== tom70 (Mitochondrial import receptor subunit tom70) in Neurospora crassa [P23231] ==

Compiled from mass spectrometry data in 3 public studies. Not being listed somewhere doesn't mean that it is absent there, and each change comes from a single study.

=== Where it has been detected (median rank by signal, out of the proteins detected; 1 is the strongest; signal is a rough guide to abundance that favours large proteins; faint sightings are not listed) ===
- conidia	#98 of 3600 (1 study)
- mycelium	#140 of 3600 (1 study)
- cultured cells	#250 of 3200 (2 studies, 130 to 370)